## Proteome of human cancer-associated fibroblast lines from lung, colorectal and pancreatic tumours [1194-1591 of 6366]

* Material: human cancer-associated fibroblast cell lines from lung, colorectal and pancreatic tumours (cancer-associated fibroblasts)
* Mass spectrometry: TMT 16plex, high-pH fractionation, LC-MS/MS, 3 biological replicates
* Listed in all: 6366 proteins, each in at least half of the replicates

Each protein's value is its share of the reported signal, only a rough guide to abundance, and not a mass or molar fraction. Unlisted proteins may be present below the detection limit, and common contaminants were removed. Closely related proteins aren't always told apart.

gene	name	abundance (ppm)
DDAH1	N(G),N(G)-dimethylarginine dimethylaminohydrolase 1	200
PCYT1A	Choline-phosphate cytidylyltransferase A	200
ARFIP1	Arfaptin-1	200
RAB1B	Ras-related protein Rab-1B	200
NOP2	28S rRNA (cytosine(4447)-C(5))-methyltransferase	200
PSMB1	Proteasome subunit beta type-1	200
BPNT2	Golgi-resident adenosine 3',5'-bisphosphate 3'-phosphatase	190
TGFB1I1	Transforming growth factor beta-1-induced transcript 1 protein	190
GRHPR	Glyoxylate reductase/hydroxypyruvate reductase	190
RBM14	RNA-binding protein 14	190
MAN2A1	Alpha-mannosidase 2	190
H2BC5	Histone H2B type 1-D	190
STXBP3	Syntaxin-binding protein 3	190
SUCLA2	Succinate--CoA ligase [ADP-forming] subunit beta, mitochondrial	190
UBR5	E3 ubiquitin-protein ligase UBR5	190
EXOC7	Exocyst complex component 7	190
RPL32	Large ribosomal subunit protein eL32	190
PSME2	Proteasome activator complex subunit 2	190
HOOK3	Protein Hook homolog 3	190
OGT	UDP-N-acetylglucosamine--peptide N-acetylglucosaminyltransferase 110 kDa subunit	190
SEL1L	Protein sel-1 homolog 1	190
HDGF	Hepatoma-derived growth factor	190
KHDRBS1	KH domain-containing, RNA-binding, signal transduction-associated protein 1	190
PRPF19	Pre-mRNA-processing factor 19	190
SPART	Spartin	190
HADH	Hydroxyacyl-coenzyme A dehydrogenase, mitochondrial	190
PTX3	Pentraxin-related protein PTX3	190
SLC25A24	Mitochondrial adenyl nucleotide antiporter SLC25A24	190
BCAR1	Breast cancer anti-estrogen resistance protein 1	190
FHL2	Four and a half LIM domains protein 2	190
NCSTN	Nicastrin	190
EIF2AK4	eIF-2-alpha kinase GCN2	190
PRKD1	Serine/threonine-protein kinase D1	190
PFDN5	Prefoldin subunit 5	190
TFG	Protein TFG	190
VPS26A	Vacuolar protein sorting-associated protein 26A	190
CLUH	Clustered mitochondria protein homolog	190
AQR	RNA helicase aquarius	190
FKBP3	Peptidyl-prolyl cis-trans isomerase FKBP3	190
MYH16	Putative uncharacterized protein MYH16	190
PDGFRA	Platelet-derived growth factor receptor alpha	190
TMTC3	Protein O-mannosyl-transferase TMTC3	190
DUSP3	Dual specificity protein phosphatase 3	190
DNAJA1	DnaJ homolog subfamily A member 1	190
NUBP2	Cytosolic Fe-S cluster assembly factor NUBP2	190
CAVIN2	Caveolae-associated protein 2	190
COPZ1	Coatomer subunit zeta-1	190
FTSJ3	pre-rRNA 2'-O-ribose RNA methyltransferase FTSJ3	190
ERAP2	Endoplasmic reticulum aminopeptidase 2	190
PRPSAP1	Phosphoribosyl pyrophosphate synthase-associated protein 1	190
KPNA2	Importin subunit alpha-1	190
SLC1A5	Neutral amino acid transporter B(0)	190
USP10	Ubiquitin carboxyl-terminal hydrolase 10	190
RPS14	Small ribosomal subunit protein uS11	190
FAF1	FAS-associated factor 1	190
MRPL39	Large ribosomal subunit protein mL39	190
LRRFIP1	Leucine-rich repeat flightless-interacting protein 1	190
PITPNB	Phosphatidylinositol transfer protein beta isoform	190
PFDN6	Prefoldin subunit 6	190
TPBG	Trophoblast glycoprotein	190
API5	Apoptosis inhibitor 5	190
PHLDB2	Pleckstrin homology-like domain family B member 2	190
SLC35B2	Adenosine 3'-phospho 5'-phosphosulfate transporter 1	190
IST1	IST1 homolog	190
ENAH	Protein enabled homolog	190
ARFGAP1	ADP-ribosylation factor GTPase-activating protein 1	190
TELO2	Telomere length regulation protein TEL2 homolog	190
PRKAR2B	cAMP-dependent protein kinase type II-beta regulatory subunit	190
DPP9	Dipeptidyl peptidase 9	180
UBE2O	(E3-independent) E2 ubiquitin-conjugating enzyme	180
NASP	Nuclear autoantigenic sperm protein	180
CDK5RAP3	CDK5 regulatory subunit-associated protein 3	180
HEBP1	Heme-binding protein 1	180
PBXIP1	Pre-B-cell leukemia transcription factor-interacting protein 1	180
OSBPL3	Oxysterol-binding protein-related protein 3	180
LNPK	Endoplasmic reticulum junction formation protein lunapark	180
GLUD1	Glutamate dehydrogenase 1, mitochondrial	180
MTOR	Serine/threonine-protein kinase mTOR	180
EIF2A	Eukaryotic translation initiation factor 2A	180
SERPINE2	Glia-derived nexin	180
ZMPSTE24	CAAX prenyl protease 1 homolog	180
TXNDC12	Thioredoxin domain-containing protein 12	180
ARPC1A	Actin-related protein 2/3 complex subunit 1A	180
YTHDF3	YTH domain-containing family protein 3	180
RPL21	Large ribosomal subunit protein eL21	180
PPM1G	Protein phosphatase 1G	180
BAZ1B	Tyrosine-protein kinase BAZ1B	180
PNPT1	Polyribonucleotide nucleotidyltransferase 1, mitochondrial	180
MRPL44	Large ribosomal subunit protein mL44	180
SNAP29	Synaptosomal-associated protein 29	180
MCM7	DNA replication licensing factor MCM7	180
UBE4B	Ubiquitin conjugation factor E4 B	180
ZW10	Centromere/kinetochore protein zw10 homolog	180
SUPT6H	Transcription elongation factor SPT6	180
LRRFIP2	Leucine-rich repeat flightless-interacting protein 2	180
TM9SF3	Transmembrane 9 superfamily member 3	180
SART1	U4/U6.U5 tri-snRNP-associated protein 1	180
MOGS	Mannosyl-oligosaccharide glucosidase	180
DNAJB4	DnaJ homolog subfamily B member 4	180
IPO9	Importin-9	180
DAG1	Dystroglycan 1	180
HDGFL3	Hepatoma-derived growth factor-related protein 3	180
SLFN5	Schlafen family member 5	180
GAPVD1	GTPase-activating protein and VPS9 domain-containing protein 1	180
POLD1	DNA polymerase delta catalytic subunit	180
MCM5	DNA replication licensing factor MCM5	180
DYNLL2	Dynein light chain 2, cytoplasmic	180
ITSN1	Intersectin-1	180
THOP1	Thimet oligopeptidase	180
ASAP1	Arf-GAP with SH3 domain, ANK repeat and PH domain-containing protein 1	180
DAP3	Small ribosomal subunit protein mS29	180
NUFIP2	FMR1-interacting protein NUFIP2	180
ARHGAP35	Rho GTPase-activating protein 35	180
PPP1R7	Protein phosphatase 1 regulatory subunit 7	180
EXD2	Exonuclease 3'-5' domain-containing protein 2	180
EPS15	Epidermal growth factor receptor substrate 15	180
SH3GLB1	Endophilin-B1	180
GSDME	Gasdermin-E	180
NSFL1C	NSFL1 cofactor p47	180
NIT2	Omega-amidase NIT2	180
ERBIN	Erbin	180
PRKCA	Protein kinase C alpha type	180
TTLL12	Tubulin--tyrosine ligase-like protein 12	180
RPL27A	Large ribosomal subunit protein uL15	180
DDX24	ATP-dependent RNA helicase DDX24	180
SEC62	Translocation protein SEC62	180
MTA2	Metastasis-associated protein MTA2	180
ATP6V0D1	V-type proton ATPase subunit d 1	180
PAPSS1	Bifunctional 3'-phosphoadenosine 5'-phosphosulfate synthase 1	180
NOLC1	Nucleolar and coiled-body phosphoprotein 1	180
DYNC1LI2	Cytoplasmic dynein 1 light intermediate chain 2	180
U2AF2	Splicing factor U2AF 65 kDa subunit	180
RBM26	RNA-binding protein 26	180
SEC24A	Protein transport protein Sec24A	180
DRG1	Developmentally-regulated GTP-binding protein 1	170
PGM2	Phosphopentomutase	170
SYAP1	Synapse-associated protein 1	170
HNRNPUL1	Heterogeneous nuclear ribonucleoprotein U-like protein 1	170
APP	Amyloid-beta precursor protein	170
NNMT	Nicotinamide N-methyltransferase	170
GATAD2A	Transcriptional repressor p66-alpha	170
PPIH	Peptidyl-prolyl cis-trans isomerase H	170
SH3BGRL3	SH3 domain-binding glutamic acid-rich-like protein 3	170
DES	Desmin	170
SGTA	Small glutamine-rich tetratricopeptide repeat-containing protein alpha	170
MICAL1	[F-actin]-monooxygenase MICAL1	170
GOSR2	Golgi SNAP receptor complex member 2	170
FNDC3B	Fibronectin type III domain-containing protein 3B	170
UFD1	Ubiquitin recognition factor in ER-associated degradation protein 1	170
ACBD3	Golgi resident protein GCP60	170
GNL3	Guanine nucleotide-binding protein-like 3	170
AFDN	Afadin	170
ECHDC1	Ethylmalonyl-CoA decarboxylase	170
YWHAB	14-3-3 protein beta/alpha	170
SET	Protein SET	170
SUN1	SUN domain-containing protein 1	170
SCRN1	Secernin-1	170
AHCTF1	Protein ELYS	170
UBE2I	SUMO-conjugating enzyme UBC9	170
EXOC5	Exocyst complex component 5	170
RHEB	GTP-binding protein Rheb	170
ENO2	Gamma-enolase	170
TIPRL	TIP41-like protein	170
CCDC22	Coiled-coil domain-containing protein 22	170
CSNK2A2	Casein kinase II subunit alpha'	170
AIMP2	Aminoacyl tRNA synthase complex-interacting multifunctional protein 2	170
PLCB3	1-phosphatidylinositol 4,5-bisphosphate phosphodiesterase beta-3	170
PTGS1	Prostaglandin G/H synthase 1	170
SH3GLB2	Endophilin-B2	170
PPIP5K2	Inositol hexakisphosphate and diphosphoinositol-pentakisphosphate kinase 2	170
VPS45	Vacuolar protein sorting-associated protein 45	170
CCDC124	Coiled-coil domain-containing protein 124	170
EXOC2	Exocyst complex component 2	170
RPL22	Large ribosomal subunit protein eL22	170
INPPL1	Phosphatidylinositol 3,4,5-trisphosphate 5-phosphatase 2	170
SERPINB1	Leukocyte elastase inhibitor	170
STX18	Syntaxin-18	170
ACTC1	Actin, alpha cardiac muscle 1	170
TOR1A	Torsin-1A	170
CPNE3	Copine-3	170
PIK3C3	Phosphatidylinositol 3-kinase catalytic subunit type 3	170
DDX27	Probable ATP-dependent RNA helicase DDX27	170
NUP62	Nuclear pore glycoprotein p62	170
ITGA3	Integrin alpha-3	170
SLK	STE20-like serine/threonine-protein kinase	170
SUB1	Activated RNA polymerase II transcriptional coactivator p15	170
TOR1AIP1	Torsin-1A-interacting protein 1	170
ACADM	Medium-chain specific acyl-CoA dehydrogenase, mitochondrial	170
CYP2S1	Cytochrome P450 2S1	170
MTAP	S-methyl-5'-thioadenosine phosphorylase	170
TWF1	Twinfilin-1	170
TMED9	Transmembrane emp24 domain-containing protein 9	170
PRPF4	U4/U6 small nuclear ribonucleoprotein Prp4	170
CTTNBP2NL	CTTNBP2 N-terminal-like protein	170
PELP1	Proline-, glutamic acid- and leucine-rich protein 1	170
MON2	Protein MON2 homolog	170
GCC2	GRIP and coiled-coil domain-containing protein 2	170
SRRM1	Serine/arginine repetitive matrix protein 1	170
WDR44	WD repeat-containing protein 44	170
EIF4H	Eukaryotic translation initiation factor 4H	170
DKC1	H/ACA ribonucleoprotein complex subunit DKC1	170
RTCA	RNA 3'-terminal phosphate cyclase	170
HNRNPAB	Heterogeneous nuclear ribonucleoprotein A/B	170
ASL	Argininosuccinate lyase	160
ABHD12	Lysophosphatidylserine lipase ABHD12	160
ACTL6A	Actin-like protein 6A	160
BCCIP	BRCA2 and CDKN1A-interacting protein	160
CDV3	Protein CDV3 homolog	160
NEK9	Serine/threonine-protein kinase Nek9	160
FNTA	Protein farnesyltransferase/geranylgeranyltransferase type-1 subunit alpha	160
RANBP1	Ran-specific GTPase-activating protein	160
PMPCB	Mitochondrial-processing peptidase subunit beta	160
TSR1	Pre-rRNA-processing protein TSR1 homolog	160
ELP1	Elongator complex protein 1	160
MAP7D1	MAP7 domain-containing protein 1	160
MTPN	Myotrophin	160
ACSL1	Long-chain-fatty-acid--CoA ligase 1	160
MICAL2	[F-actin]-monooxygenase MICAL2	160
BYSL	Bystin	160
GBP2	Guanylate-binding protein 2	160
ZC3HAV1	Zinc finger CCCH-type antiviral protein 1	160
HIBCH	3-hydroxyisobutyryl-CoA hydrolase, mitochondrial	160
SERPINB9	Serpin B9	160
NPC1	NPC intracellular cholesterol transporter 1	160
CPNE1	Copine-1	160
PARP14	Protein mono-ADP-ribosyltransferase PARP14	160
DNAJC11	DnaJ homolog subfamily C member 11	160
NOTCH2	Neurogenic locus notch homolog protein 2	160
GPD2	Glycerol-3-phosphate dehydrogenase, mitochondrial	160
COL5A2	Collagen alpha-2(V) chain	160
DYNLRB1	Dynein light chain roadblock-type 1	160
SHC1	SHC-transforming protein 1	160
ADK	Adenosine kinase	160
FHOD1	FH1/FH2 domain-containing protein 1	160
EDF1	Endothelial differentiation-related factor 1	160
EXOC8	Exocyst complex component 8	160
RAB35	Ras-related protein Rab-35	160
DNAJB1	DnaJ homolog subfamily B member 1	160
METAP1	Methionine aminopeptidase 1	160
DEK	Protein DEK	160
CNPY3	Protein canopy homolog 3	160
GOLIM4	Golgi integral membrane protein 4	160
ARL6IP5	PRA1 family protein 3	160
HSPA12A	Heat shock 70 kDa protein 12A	160
ITGA6	Integrin alpha-6	160
JAK1	Tyrosine-protein kinase JAK1	160
NENF	Neudesin	160
ALDH16A1	Aldehyde dehydrogenase family 16 member A1	160
PRKRA	Interferon-inducible double-stranded RNA-dependent protein kinase activator A	160
TMF1	TATA element modulatory factor	160
RAB10	Ras-related protein Rab-10	160
TBCE	Tubulin-specific chaperone E	160
RPL15	Large ribosomal subunit protein eL15	160
ANLN	Anillin	160
COPG2	Coatomer subunit gamma-2	160
HNRNPDL	Heterogeneous nuclear ribonucleoprotein D-like	160
ADD1	Alpha-adducin	160
PFN2	Profilin-2	160
ECH1	Delta(3,5)-Delta(2,4)-dienoyl-CoA isomerase, mitochondrial	160
UTP4	U3 small nucleolar RNA-associated protein 4 homolog	160
RAB2A	Ras-related protein Rab-2A	160
FBL	rRNA 2'-O-methyltransferase fibrillarin	160
EFHD2	EF-hand domain-containing protein D2	160
ARSA	Arylsulfatase A	160
PTGIS	Prostacyclin synthase	160
PPP4R1	Serine/threonine-protein phosphatase 4 regulatory subunit 1	160
P3H3	Prolyl 3-hydroxylase 3	160
PTGES2	Prostaglandin E synthase 2	160
PPP1CB	Serine/threonine-protein phosphatase PP1-beta catalytic subunit	160
CLASP1	CLIP-associating protein 1	160
SFXN3	Sideroflexin-3	160
NT5C2	Cytosolic purine 5'-nucleotidase	160
SSR4	Translocon-associated protein subunit delta	160
MAT2B	Methionine adenosyltransferase 2 subunit beta	160
TMSB10	Thymosin beta-10	160
KPNA6	Importin subunit alpha-7	160
MIF	Macrophage migration inhibitory factor	160
GMPPB	Mannose-1-phosphate guanylyltransferase catalytic subunit beta	160
TBRG4	FAST kinase domain-containing protein 4	150
EIF3K	Eukaryotic translation initiation factor 3 subunit K	150
PSME4	Proteasome activator complex subunit 4	150
IFIT5	Interferon-induced protein with tetratricopeptide repeats 5	150
DNMBP	Dynamin-binding protein	150
ACTR10	Actin-related protein 10	150
ZPR1	Zinc finger protein ZPR1	150
CTNNBL1	Beta-catenin-like protein 1	150
NCEH1	Neutral cholesterol ester hydrolase 1	150
SAMHD1	Deoxynucleoside triphosphate triphosphohydrolase SAMHD1	150
ABCF3	ATP-binding cassette sub-family F member 3	150
FADS2	Acyl-CoA 6-desaturase	150
CAPZA2	F-actin-capping protein subunit alpha-2	150
ERGIC1	Endoplasmic reticulum-Golgi intermediate compartment protein 1	150
PON2	Serum paraoxonase/arylesterase 2	150
RPL36	Large ribosomal subunit protein eL36	150
SNX2	Sorting nexin-2	150
STAU1	Double-stranded RNA-binding protein Staufen homolog 1	150
CD47	Leukocyte surface antigen CD47	150
USP47	Ubiquitin carboxyl-terminal hydrolase 47	150
MYG1	MYG1 exonuclease	150
TBCD	Tubulin-specific chaperone D	150
PDS5A	Sister chromatid cohesion protein PDS5 homolog A	150
ALDH6A1	Methylmalonate-semialdehyde/malonate-semialdehyde dehydrogenase [acylating], mitochondrial	150
TRIP10	Cdc42-interacting protein 4	150
LARP4B	La-related protein 4B	150
NXN	Nucleoredoxin	150
GATD1	Glutamine amidotransferase-like class 1 domain-containing protein 1	150
DDAH2	Putative hydrolase DDAH2	150
EEF1A1	Elongation factor 1-alpha 1	150
COX6B1	Cytochrome c oxidase subunit 6B1	150
USP11	Ubiquitin carboxyl-terminal hydrolase 11	150
USP8	Ubiquitin carboxyl-terminal hydrolase 8	150
TUBGCP2	Gamma-tubulin complex component 2	150
NOP58	Nucleolar protein 58	150
GRPEL1	GrpE protein homolog 1, mitochondrial	150
NT5DC2	5'-nucleotidase domain-containing protein 2	150
PTCD3	Small ribosomal subunit protein mS39	150
ZFR	Zinc finger RNA-binding protein	150
HNMT	Histamine N-methyltransferase	150
SH3BP4	SH3 domain-binding protein 4	150
SLC30A1	Proton-coupled zinc antiporter SLC30A1	150
DHX36	ATP-dependent DNA/RNA helicase DHX36	150
ATP6V1D	V-type proton ATPase subunit D	150
DDX39B	Spliceosome RNA helicase DDX39B	150
ABCD3	ATP-binding cassette sub-family D member 3	150
PXDN	Peroxidasin homolog	150
NUP107	Nuclear pore complex protein Nup107	150
RPL38	Large ribosomal subunit protein eL38	150
TRMT10C	tRNA methyltransferase 10 homolog C	150
PSIP1	PC4 and SFRS1-interacting protein	150
HSPA4L	Heat shock 70 kDa protein 4L	150
GCLC	Glutamate--cysteine ligase catalytic subunit	150
SCYL1	N-terminal kinase-like protein	150
CDC73	Parafibromin	150
GPC1	Glypican-1	150
FBN1	Fibrillin-1	150
EPHA2	Ephrin type-A receptor 2	150
CSTF3	Cleavage stimulation factor subunit 3	150
NOC3L	Nucleolar complex protein 3 homolog	150
SRSF11	Serine/arginine-rich splicing factor 11	150
DYNC1I2	Cytoplasmic dynein 1 intermediate chain 2	150
RDH10	Retinol dehydrogenase 10	150
PFDN1	Prefoldin subunit 1	150
PRRC2B	Protein PRRC2B	150
VPS28	Vacuolar protein sorting-associated protein 28 homolog	150
SORBS3	Vinexin	150
TUBB3	Tubulin beta-3 chain	150
FAM98B	Protein FAM98B	150
CEBPZ	CCAAT/enhancer-binding protein zeta	150
SMARCA5	SWI/SNF-related matrix-associated actin-dependent regulator of chromatin subfamily A member 5	150
MAP2K2	Dual specificity mitogen-activated protein kinase kinase 2	150
BOP1	Ribosome biogenesis protein BOP1	150
PAWR	PRKC apoptosis WT1 regulator protein	150
CUL4A	Cullin-4A	150
AKR7A2	Aflatoxin B1 aldehyde reductase member 2	150
PSMB7	Proteasome subunit beta type-7	150
RNMT	mRNA cap guanine-N(7) methyltransferase	150
RAP1A	Ras-related protein Rap-1A	150
NT5C3A	Cytosolic 5'-nucleotidase 3A	150
DDX50	ATP-dependent RNA helicase DDX50	150
NSDHL	Sterol-4-alpha-carboxylate 3-dehydrogenase, decarboxylating	150
SVIL	Supervillin	150
NUDCD1	NudC domain-containing protein 1	150
ANO10	Anoctamin-10	150
PNPLA6	Patatin-like phospholipase domain-containing protein 6	150
RPL35	Large ribosomal subunit protein uL29	150
EXOC3	Exocyst complex component 3	150
ARFGEF1	Brefeldin A-inhibited guanine nucleotide-exchange protein 1	150
NUP160	Nuclear pore complex protein Nup160	150
CCDC88A	Girdin	150
ANP32B	Acidic leucine-rich nuclear phosphoprotein 32 family member B	150
ITPR3	Inositol 1,4,5-trisphosphate-gated calcium channel ITPR3	150
MRPS31	Small ribosomal subunit protein mS31	150
TOM1	Target of Myb1 membrane trafficking protein	150
STRN4	Striatin-4	150
GNL2	Nucleolar GTP-binding protein 2	150
ISG15	Ubiquitin-like protein ISG15	150
GTPBP4	GTP-binding protein 4	150
NAA50	N-alpha-acetyltransferase 50	150
PPP1R18	Phostensin	150
RABGAP1	Rab GTPase-activating protein 1	150
EMD	Emerin	150
EXOC6B	Exocyst complex component 6B	150
GLRX	Glutaredoxin-1	150
ADSL	Adenylosuccinate lyase	150
HBS1L	HBS1-like protein	150
DCTN3	Dynactin subunit 3	150
PPID	Peptidyl-prolyl cis-trans isomerase D	150
UBE4A	Ubiquitin conjugation factor E4 A	150
PAFAH1B2	Platelet-activating factor acetylhydrolase IB subunit alpha2	140
FSTL1	Follistatin-related protein 1	140
PDCD6	Programmed cell death protein 6	140
TMX1	Thioredoxin-related transmembrane protein 1	140
YKT6	Synaptobrevin homolog YKT6	140
XPO5	Exportin-5	140
UMPS	Uridine 5'-monophosphate synthase	140
GOLT1B	Vesicle transport protein GOT1B	140
GRIPAP1	GRIP1-associated protein 1	140
VPS29	Vacuolar protein sorting-associated protein 29	140